Threonyl-Proline

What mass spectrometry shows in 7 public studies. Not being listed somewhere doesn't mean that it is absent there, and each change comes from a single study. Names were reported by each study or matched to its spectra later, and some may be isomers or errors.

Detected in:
feces (Homo sapiens)	2 studies
jejunum lumen (Homo sapiens)	1 study
A549 cells (Homo sapiens)	1 study
A549 cells (Homo sapiens with Rickettsia parkeri)	1 study
cultured cells (Veillonella parvula)	1 study
small intestine lumen (microbial community with Homo sapiens)	1 study
stool (microbial community with Homo sapiens)	1 study
feces (microbial community with Homo sapiens)	1 study

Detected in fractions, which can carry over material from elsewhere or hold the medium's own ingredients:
cultured cells, culture medium (Veillonella parvula)	1 study

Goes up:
age 2 months vs birth, in feces of infants and young children: 1.8-fold (n=40)
age 6 months vs birth, in feces of infants and young children: 2.1-fold (n=40)

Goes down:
MMV000073 vs DMSO, in trophozoite-stage Plasmodium falciparum 3D7 parasites in cultured human red blood cells: 8.7-fold (n=4)
MMV397264 vs DMSO, in trophozoite-stage Plasmodium falciparum 3D7 parasites in cultured human red blood cells: 6.9-fold (n=4)
OSM-S-313 vs DMSO, in trophozoite-stage Plasmodium falciparum 3D7 parasites in cultured human red blood cells: 5.3-fold (n=4)